UTP5 U3 small nucleolar RNA-associated protein 5, Saccharomyces cerevisiae

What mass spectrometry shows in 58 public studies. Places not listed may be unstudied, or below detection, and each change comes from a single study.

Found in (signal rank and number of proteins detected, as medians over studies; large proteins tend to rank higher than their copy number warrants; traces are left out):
• cultured cells	rank 1400 of 3500 (51 studies, middle half 1200 to 1700)

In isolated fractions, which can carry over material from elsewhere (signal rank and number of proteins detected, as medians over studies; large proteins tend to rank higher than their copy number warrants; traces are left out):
• cultured cells, pellet fraction (high molecular weight complexes)	rank 120 of 830 (1 study)
• cultured cells, chromatin	rank 350 of 4300 (2 studies, 350 to 360)
• cultured cells, 24,000 g pellet	rank 340 of 3400 (1 study)
• cultured cells, 78,000 g pellet	rank 340 of 2800 (1 study)
• cultured cells, 12,000 g pellet	rank 420 of 3600 (1 study)
• cultured cells, crude membranes	rank 450 of 3500 (1 study)
• cultured cells, 6,000 g pellet	rank 700 of 4000 (1 study)
• cultured cells, insoluble fraction	rank 770 of 3200 (1 study)
• cultured cells, 1,000 g pellet	rank 1000 of 3900 (1 study)
• cultured cells, 3,000 g pellet	rank 1100 of 3900 (1 study)

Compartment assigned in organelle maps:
• nucleus	yeast cells

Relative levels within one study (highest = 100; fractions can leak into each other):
• fractions of cultured cells: crude membranes 100, ER membranes, Rtn1 immunoisolation 79, whole 56, carbonate-washed membranes 30
• fractions of cultured cells: 24,000 g pellet 100, 12,000 g pellet 83, 78,000 g pellet 80, 6,000 g pellet 62, down to cytosol 12

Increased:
• Saccharomyces cerevisiae cells; 2 h recovery vs YPE growth, wild type: 1.5× (n=3)

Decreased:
• wild-type Saccharomyces cerevisiae cells grown in SCD medium; tunicamycin (4 h) vs untreated: 1.9× (n=4)
• wild-type Saccharomyces cerevisiae cells grown in SCD medium; rpn4 deletion vs wild type, both untreated: 1.6× (n=4)
• chromatin fraction of alpha-factor G1-arrested Saccharomyces cerevisiae cells; Zeocin vs untreated, in wild-type cells: 2.6× (n=3)
• Saccharomyces cerevisiae cells; Hsf1 depletion with Msn2/Msn4 deletion vs wild type, at 42 °C for 60 min: 2.2× (n=3)
• Saccharomyces cerevisiae anchor-away strain cells; 42 °C for 30 min vs 25 °C, Hsf1-depleted Msn2/4-deleted cells: 1.6× (n=3)
• clarified lysate of Saccharomyces cerevisiae BY4742 cells from log-phase culture; desiccated and rehydrated soluble fraction vs total lysate: 1.8× (n=3)

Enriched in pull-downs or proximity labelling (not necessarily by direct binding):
• anti-GFP pull-downs from rapamycin-treated Saccharomyces cerevisiae cells; eGFP-Atg8 pull-down (wild-type Ede1) vs untagged control: 3.2× (n=4)
• anti-GFP pull-downs from rapamycin-treated Saccharomyces cerevisiae cells; eGFP-Atg8 pull-down (Ede1 AIM mutant) vs untagged control: 5.3× (n=4)
• GFP-Trap pull-downs from baker's yeast cells; Pwp2-GFP pull-down vs GFP alone, both with empty vector: quantified only in Pwp2 ev (n=4)
• GFP-Trap pull-downs from baker's yeast cells; Pwp2-GFP pull-down vs GFP alone, both with b2-DHFR clogger induced: quantified only in Pwp2 clogger (n=4)
• GFP-Trap pull-downs from baker's yeast cells; Utp18-GFP pull-down vs GFP alone, both with empty vector: quantified only in Utp18 ev (n=4)
• GFP-Trap pull-downs from baker's yeast cells; Utp18-GFP pull-down vs GFP alone, both with b2-DHFR clogger induced: quantified only in Utp18 clogger (n=4)

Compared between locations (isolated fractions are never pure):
• high-speed sedimentation fractions of cross-linked lysate of Saccharomyces cerevisiae cells expressing Myc-tagged Tpk3; pellet vs supernatant fraction, unstressed: 8.6× higher (n=3)

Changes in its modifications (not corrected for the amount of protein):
• S629 and/or S638 phosphorylation (Q04177): Saccharomyces cerevisiae BY4741 cells; starvation vs exponential growth: 5.2× lower (n=2)
• T384 phosphorylation (Q04177): Saccharomyces cerevisiae cells grown in synthetic dextrose complete medium; rapamycin for 1 h vs untreated, in npr1 deletion cells: 1.8× lower (n=3)